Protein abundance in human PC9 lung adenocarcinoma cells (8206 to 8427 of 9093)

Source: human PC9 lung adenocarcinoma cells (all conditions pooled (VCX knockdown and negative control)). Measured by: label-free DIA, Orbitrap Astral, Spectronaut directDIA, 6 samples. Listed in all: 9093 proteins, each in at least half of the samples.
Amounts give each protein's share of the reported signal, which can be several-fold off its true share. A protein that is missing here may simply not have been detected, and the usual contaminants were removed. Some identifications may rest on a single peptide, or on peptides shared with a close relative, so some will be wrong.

8206. 222537730 – secernin-2 isoform 2 — 3.9 ppm
8207. 409264652 – uncharacterized protein LOC100129361 — 3.9 ppm, detected in 5 of 6
8208. 89353278 – serologically defined colon cancer antigen 3 isoform 2 — 3.9 ppm
8209. 47519929 – contactin-associated protein-like 3 precursor — 3.9 ppm
8210. 254553272 – zinc finger protein 746 isoform 1 — 3.9 ppm, detected in 5 of 6
8211. 166063995 – transcription factor IIIA — 3.9 ppm, detected in 5 of 6
8212. 269315865 – abhydrolase domain-containing protein 15 precursor — 3.9 ppm, detected in 5 of 6
8213. 62739186 – complement factor H isoform a precursor — 3.9 ppm
8214. 156564367 – small RNA 2'-O-methyltransferase — 3.9 ppm
8215. 4885165 – cystatin-A — 3.9 ppm
8216. 4507831 – serine/threonine-protein kinase ULK1 — 3.9 ppm
8217. 67782356 – corneodesmosin precursor — 3.9 ppm, detected in 5 of 6
8218. 167900484 – pentraxin-related protein PTX3 precursor — 3.9 ppm
8219. 17981704 – cyclin-dependent kinase inhibitor 3 isoform 1 — 3.9 ppm
8220. 58331179 – rho GTPase-activating protein 39 — 3.9 ppm
8221. 28274699 – rab-3A-interacting protein isoform alpha 1 — 3.9 ppm, detected in 5 of 6
8222. 154354992 – B box and SPRY domain-containing protein — 3.9 ppm
8223. 4508007 – zinc finger protein 174 isoform a — 3.8 ppm
8224. 47059042 – WD repeat domain phosphoinositide-interacting protein 4 isoform 1 — 3.8 ppm, detected in 5 of 6
8225. 21618338 – signal transducer and activator of transcription 3 isoform 2 — 3.8 ppm
8226. 221139907 – TBC1 domain family member 7 isoform a — 3.8 ppm, detected in 5 of 6
8227. 124028527 – myotubularin-related protein 10 — 3.8 ppm
8228. 8922867 – SAYSvFN domain-containing protein 1 — 3.8 ppm
8229. 260436862 – AP-1 complex subunit beta-1 isoform a — 3.8 ppm, detected in 3 of 6
8230. 14790124 – caspase-9 isoform alpha precursor — 3.8 ppm
8231. 194272180 – plexin-B1 precursor — 3.8 ppm
8232. 156231067 – TBC1 domain family member 8 — 3.8 ppm
8233. 98162668 – transmembrane protein 234 precursor — 3.8 ppm, detected in 5 of 6
8234. 4557373 – biotinidase precursor — 3.8 ppm, detected in 5 of 6
8235. 153251766 – mitochondrial fission regulator 1-like isoform a — 3.8 ppm
8236. 226051591 – zinc finger protein 414 isoform 2 — 3.8 ppm
8237. 57165436 – serine/threonine-protein kinase 16 — 3.8 ppm
8238. 4557467 – DNA excision repair protein ERCC-8 — 3.8 ppm
8239. 301897977 – RE1-silencing transcription factor — 3.8 ppm
8240. 83921614 – cytochrome b5 type B — 3.8 ppm
8241. 195927027 – signal transduction protein CBL-C isoform 1 — 3.8 ppm
8242. 255982572 – GPR75-ASB3 protein — 3.8 ppm
8243. 151108413 – BTB/POZ domain-containing protein 9 isoform a — 3.8 ppm
8244. 208431810 – protein FAM53C — 3.8 ppm, detected in 5 of 6
8245. 156627579 – tetranectin precursor — 3.8 ppm
8246. 9257222 – forkhead box protein O1 — 3.8 ppm
8247. 327365361 – HEAT repeat-containing protein 5A — 3.8 ppm
8248. 4503151 – cathepsin K preproprotein — 3.8 ppm
8249. 34101268 – kelch-like protein 8 — 3.8 ppm
8250. 323462185 – sphingosine kinase 2 isoform c — 3.8 ppm, detected in 5 of 6
8251. 495529773 – zinc finger protein with KRAB and SCAN domains 8 isoform 1 — 3.8 ppm
8252. 7705935 – zinc finger protein 639 — 3.8 ppm
8253. 289547667 – ras-related protein Rab-40C isoform a — 3.8 ppm
8254. 10181096 – adenylate cyclase type 6 isoform a — 3.8 ppm
8255. 13540547 – solute carrier family 2, facilitated glucose transporter member 10 — 3.8 ppm
8256. 261337183 – WAS protein family homolog 1 — 3.8 ppm
8257. 289547556 – junction-mediating and -regulatory protein — 3.8 ppm
8258. 8922911 – radical S-adenosyl methionine domain-containing protein 1, mitochondrial precursor — 3.8 ppm
8259. 34147544 – zinc finger protein 689 — 3.8 ppm
8260. 7706681 – DNA repair protein REV1 isoform 1 — 3.7 ppm
8261. 7662020 – uncharacterized protein KIAA0247 precursor — 3.7 ppm
8262. 4557733 – latent-transforming growth factor beta-binding protein 2 precursor — 3.7 ppm
8263. 187608732 – cellular nucleic acid-binding protein isoform 2 — 3.7 ppm
8264. 53829365 – BTB/POZ domain-containing protein KCTD2 — 3.7 ppm
8265. 296317343 – protein arginine N-methyltransferase 7 isoform 2 — 3.7 ppm
8266. 134133279 – nuclear body protein SP140-like protein — 3.7 ppm
8267. 71852580 – aryl hydrocarbon receptor nuclear translocator-like protein 1 isoform a — 3.7 ppm, detected in 5 of 6
8268. 427918079 – probable G-protein coupled receptor 176 isoform 2 — 3.7 ppm, detected in 5 of 6
8269. 358439409 – TATA box-binding protein-like protein 1 — 3.7 ppm
8270. 19718741 – oxysterol-binding protein-related protein 1 isoform 2 — 3.7 ppm
8271. 67089160 – protein PML isoform 11 — 3.7 ppm
8272. 205360989 – UPF0565 protein C2orf69 precursor — 3.7 ppm
8273. 149158711 – uncharacterized protein C11orf16 — 3.7 ppm, detected in 4 of 6
8274. 35493959 – ubiquitin-protein ligase E3B isoform 1 — 3.7 ppm
8275. 63999048 – syntaxin-binding protein 4 — 3.7 ppm
8276. 203098098 – protein Shroom3 — 3.7 ppm
8277. 164698460 – glycoprotein endo-alpha-1,2-mannosidase-like protein isoform 3 precursor — 3.7 ppm, detected in 5 of 6
8278. 4503627 – coagulation factor XI precursor — 3.7 ppm, detected in 3 of 6
8279. 300795589 – sphingomyelin phosphodiesterase isoform 2 precursor — 3.7 ppm
8280. 156139127 – uncharacterized protein C10orf88 — 3.7 ppm
8281. 30795117 – F-box only protein 18 isoform 1 — 3.7 ppm
8282. 297139777 – E3 ubiquitin-protein ligase RNF4 isoform 1 — 3.7 ppm, detected in 3 of 6
8283. 7662244 – E3 ubiquitin-protein ligase DZIP3 — 3.7 ppm
8284. 115511024 – lipase maturation factor 1 — 3.7 ppm
8285. 40786394 – fumarylacetoacetate hydrolase domain-containing protein 2B — 3.7 ppm
8286. 154350241 – brefeldin A-inhibited guanine nucleotide-exchange protein 3 — 3.7 ppm
8287. 13540600 – nuclear distribution protein nudE-like 1 isoform B — 3.7 ppm
8288. 7661990 – mastermind-like protein 1 — 3.7 ppm
8289. 156151430 – lisH domain-containing protein ARMC9 isoform 2 — 3.7 ppm
8290. 27734719 – thiamine transporter 1 — 3.7 ppm, detected in 5 of 6
8291. 4557853 – transcription factor SOX-9 — 3.7 ppm, detected in 5 of 6
8292. 54607018 – tyrosine-protein kinase RYK isoform 2 precursor — 3.7 ppm, detected in 5 of 6
8293. 302058287 – secernin-3 isoform 2 — 3.7 ppm
8294. 55925608 – kelch-like protein 21 — 3.7 ppm
8295. 145699123 – dedicator of cytokinesis protein 11 — 3.7 ppm
8296. 117553619 – zinc transporter SLC39A7 precursor — 3.6 ppm
8297. 242332527 – uncharacterized protein C5orf42 — 3.6 ppm, detected in 5 of 6
8298. 88758603 – PRKCA-binding protein — 3.6 ppm
8299. 62234438 – notchless protein homolog 1 isoform b — 3.6 ppm, detected in 3 of 6
8300. 14917111 – AP-4 complex subunit mu-1 — 3.6 ppm
8301. 54112403 – chromodomain-helicase-DNA-binding protein 7 — 3.6 ppm
8302. 157388908 – constitutive coactivator of PPAR-gamma-like protein 2 isoform 1 — 3.6 ppm
8303. 46409304 – glutamate-rich protein 1 — 3.6 ppm
8304. 62177129 – NEDD4-binding protein 3 — 3.6 ppm
8305. 41393593 – uncharacterized aarF domain-containing protein kinase 5 — 3.6 ppm
8306. 335334986 – MIF4G domain-containing protein isoform 1 — 3.6 ppm
8307. 154354968 – phosphatase and actin regulator 2 isoform 1 — 3.6 ppm
8308. 194394165 – CST complex subunit STN1 — 3.6 ppm
8309. 156151413 – crossover junction endonuclease MUS81 — 3.6 ppm
8310. 52630429 – nuclear factor interleukin-3-regulated protein — 3.6 ppm
8311. 254553498 – TBC domain-containing protein kinase-like protein isoform a — 3.6 ppm
8312. 28559061 – DNA (cytosine-5)-methyltransferase 3B isoform 2 — 3.6 ppm
8313. 19311006 – protein phosphatase 1 regulatory subunit 14C — 3.6 ppm
8314. 50348611 – microtubule-associated tumor suppressor 1 isoform 1 — 3.6 ppm
8315. 102467481 – sphingomyelin phosphodiesterase 4 isoform 2 — 3.6 ppm, detected in 3 of 6
8316. 31652259 – PWWP domain-containing protein MUM1 — 3.6 ppm
8317. 7662260 – kelch repeat and BTB domain-containing protein 11 — 3.6 ppm
8318. 156546890 – protein WWC2 — 3.6 ppm
8319. 44955921 – ETS domain-containing protein Elk-3 — 3.6 ppm
8320. 119120894 – dmX-like protein 2 isoform 2 — 3.6 ppm
8321. 7662346 – ADNP homeobox protein 2 — 3.6 ppm
8322. 219881536 – protein FAM76A isoform 1 — 3.6 ppm
8323. 194239659 – transmembrane and coiled-coil domain-containing protein 4 — 3.6 ppm
8324. 74099704 – sulfite oxidase, mitochondrial — 3.6 ppm
8325. 22547180 – transient receptor potential cation channel subfamily V member 4 isoform b — 3.6 ppm
8326. 298231195 – zinc finger protein 275 — 3.6 ppm
8327. 297747279 – myoneurin isoform A — 3.6 ppm
8328. 21389407 – protein HEXIM2 — 3.6 ppm
8329. 442796452 – methyl-CpG-binding domain protein 4 isoform 3 — 3.5 ppm, detected in 5 of 6
8330. 31745180 – aryl hydrocarbon receptor nuclear translocator-like protein 2 isoform 1 — 3.5 ppm
8331. 157388973 – protein FAM118A — 3.5 ppm
8332. 28372547 – N(6)-adenine-specific DNA methyltransferase 2 — 3.5 ppm, detected in 5 of 6
8333. 33383235 – protein MCM10 homolog isoform 2 — 3.5 ppm
8334. 163914371 – sodium/calcium exchanger 1 isoform C precursor — 3.5 ppm
8335. 24432067 – protein FRA10AC1 — 3.5 ppm
8336. 33413418 – signal peptide peptidase-like 3 — 3.5 ppm
8337. 15451916 – bone morphogenetic protein receptor type-2 precursor — 3.5 ppm
8338. 5454114 – tissue factor pathway inhibitor isoform a precursor — 3.5 ppm
8339. 153945765 – mitogen-activated protein kinase kinase kinase 1 — 3.5 ppm
8340. 98986445 – carcinoembryonic antigen-related cell adhesion molecule 5 preproprotein — 3.5 ppm
8341. 221625547 – protein FAN isoform 2 — 3.5 ppm
8342. 118918415 – sharpin — 3.5 ppm
8343. 39725934 – pigment epithelium-derived factor precursor — 3.5 ppm
8344. 14249386 – zinc finger protein 496 — 3.5 ppm, detected in 4 of 6
8345. 223942014 – lysine-specific demethylase 8 isoform 2 — 3.5 ppm
8346. 56117838 – secreted frizzled-related protein 1 precursor — 3.5 ppm
8347. 13899299 – sestrin-2 — 3.5 ppm
8348. 197313667 – cell division cycle 7-related protein kinase — 3.5 ppm
8349. 20631977 – cyclic AMP-dependent transcription factor ATF-6 beta isoform a — 3.5 ppm
8350. 162951884 – R3H domain-containing protein 2 — 3.5 ppm
8351. 239735594 – transmembrane protein 171 isoform 2 — 3.5 ppm
8352. 29648315 – small G protein signaling modulator 3 — 3.5 ppm
8353. 130980075 – centromere protein J — 3.5 ppm
8354. 39777614 – calcium-responsive transactivator — 3.5 ppm
8355. 22035620 – apoptosis-associated speck-like protein containing a CARD isoform b — 3.5 ppm
8356. 22035616 – oxysterol-binding protein-related protein 7 — 3.5 ppm
8357. 148528998 – dmX-like protein 1 — 3.5 ppm
8358. 19718786 – cell cycle checkpoint protein RAD17 isoform 2 — 3.5 ppm
8359. 83779010 – selenocysteine insertion sequence-binding protein 2 — 3.5 ppm
8360. 217416360 – transmembrane protein adipocyte-associated 1 isoform 2 — 3.5 ppm, detected in 4 of 6
8361. 113722125 – type II inositol 1,4,5-trisphosphate 5-phosphatase precursor — 3.5 ppm
8362. 324120956 – mucin-1 isoform 9 precursor — 3.5 ppm, detected in 5 of 6
8363. 375340329 – maternal embryonic leucine zipper kinase isoform 5 — 3.5 ppm
8364. 71725371 – sodium/bile acid cotransporter 7 isoform b — 3.5 ppm
8365. 4507321 – histone-lysine N-methyltransferase SUV39H1 — 3.5 ppm
8366. 46370084 – transcription factor 12 isoform b — 3.5 ppm, detected in 5 of 6
8367. 6912286 – caspase-14 precursor — 3.5 ppm
8368. 10835059 – protein farnesyltransferase subunit beta — 3.5 ppm
8369. 40807452 – peroxisome proliferator-activated receptor gamma coactivator-related protein 1 — 3.4 ppm
8370. 381140059 – zinc finger protein 451 isoform 3 — 3.4 ppm
8371. 155030244 – vezatin — 3.4 ppm
8372. 32261307 – uncharacterized aarF domain-containing protein kinase 2 — 3.4 ppm
8373. 9945439 – septin-5 isoform 1 — 3.4 ppm, detected in 4 of 6
8374. 19549331 – cytoglobin — 3.4 ppm
8375. 11321577 – 2'-5'-oligoadenylate synthase-like protein isoform a — 3.4 ppm
8376. 238550098 – transmembrane channel-like protein 7 isoform a — 3.4 ppm, detected in 5 of 6
8377. 386781455 – lipolysis-stimulated lipoprotein receptor isoform 4 — 3.4 ppm, detected in 5 of 6
8378. 33457316 – pleckstrin homology domain-containing family O member 2 isoform 1 — 3.4 ppm
8379. 16950638 – lysophosphatidic acid receptor 1 — 3.4 ppm
8380. 28376658 – protein FAM126B — 3.4 ppm
8381. 157502197 – uncharacterized protein KIAA0195 — 3.4 ppm, detected in 4 of 6
8382. 217416415 – DNA repair protein RAD51 homolog 4 isoform 1 — 3.4 ppm
8383. 166795295 – interleukin-1 receptor-associated kinase 4 isoform a — 3.4 ppm
8384. 36287069 – histone acetyltransferase KAT5 isoform 1 — 3.4 ppm
8385. 156104889 – protein AF-9 — 3.4 ppm
8386. 74959747 – Fanconi anemia group M protein — 3.4 ppm
8387. 27734721 – high affinity cAMP-specific and IBMX-insensitive 3',5'-cyclic phosphodiesterase 8A isoform 1 — 3.4 ppm
8388. 50726996 – cholinephosphotransferase 1 — 3.4 ppm, detected in 5 of 6
8389. 144226234 – metastasis suppressor protein 1 — 3.4 ppm, detected in 5 of 6
8390. 62865651 – regulator of G-protein signaling 3 isoform 1 — 3.4 ppm
8391. 219555665 – solute carrier family 25 member 39 isoform a — 3.4 ppm
8392. 34878753 – F-box only protein 44 isoform 2 — 3.4 ppm
8393. 281182828 – intraflagellar transport protein 46 homolog isoform 1 — 3.4 ppm
8394. 32483359 – apoptotic protease-activating factor 1 isoform c — 3.4 ppm, detected in 4 of 6
8395. 85861250 – alpha-tocopherol transfer protein-like isoform 1 — 3.4 ppm
8396. 4757962 – cyclin-dependent kinase inhibitor 1B — 3.4 ppm
8397. 24497501 – hepatocyte nuclear factor 3-alpha — 3.4 ppm
8398. 163659918 – sacsin isoform 1 — 3.4 ppm, detected in 5 of 6
8399. 19923899 – centrosomal protein of 95 kDa — 3.4 ppm
8400. 122937492 – SET domain-containing protein 5 — 3.4 ppm
8401. 33469987 – protein asteroid homolog 1 — 3.4 ppm
8402. 57242759 – RCC1 and BTB domain-containing protein 1 — 3.4 ppm
8403. 116256475 – zinc finger protein 827 — 3.4 ppm
8404. 40255047 – pleckstrin homology domain-containing family H member 3 precursor — 3.4 ppm
8405. 170784865 – CAS1 domain-containing protein 1 precursor — 3.3 ppm
8406. 12232377 – Fanconi anemia group F protein — 3.3 ppm
8407. 429535846 – GSK3-beta interaction protein — 3.3 ppm
8408. 21450830 – O-acetyl-ADP-ribose deacetylase 1 — 3.3 ppm
8409. 148839376 – PWWP domain-containing protein 2B isoform 1 — 3.3 ppm
8410. 58219040 – Golgin subfamily A member 7B — 3.3 ppm, detected in 4 of 6
8411. 28882043 – nuclear receptor 2C2-associated protein — 3.3 ppm
8412. 5032155 – transcription initiation factor TFIID subunit 13 — 3.3 ppm, detected in 4 of 6
8413. 156616297 – gamma-tubulin complex component 5 isoform a — 3.3 ppm
8414. 24308241 – zinc finger and BTB domain-containing protein 2 — 3.3 ppm
8415. 30410765 – germ cell-less protein-like 1 — 3.3 ppm
8416. 14249150 – single-stranded DNA-binding protein 4 isoform a — 3.3 ppm
8417. 150456467 – run domain Beclin-1 interacting and cysteine-rich containing protein isoform 2 — 3.3 ppm
8418. 40217815 – D-aspartate oxidase isoform a — 3.3 ppm
8419. 85790495 – N-acetyllactosaminide beta-1,6-N-acetylglucosaminyl-transferase isoform C — 3.3 ppm
8420. 84370276 – lysM and putative peptidoglycan-binding domain-containing protein 3 — 3.3 ppm
8421. 90669931 – tetratricopeptide repeat protein 12 — 3.3 ppm, detected in 4 of 6
8422. 269973877 – riboflavin kinase — 3.3 ppm
8423. 304766523 – UPF0505 protein C16orf62 — 3.3 ppm
8424. 150456432 – serine/threonine-protein kinase ULK3 — 3.3 ppm
8425. 148368962 – pseudopodium-enriched atypical kinase 1 — 3.3 ppm
8426. 21536362 – TATA box-binding protein-associated factor RNA polymerase I subunit A isoform 2 — 3.3 ppm, detected in 5 of 6
8427. 51039802 – protein bicaudal D homolog 1 isoform 1 — 3.3 ppm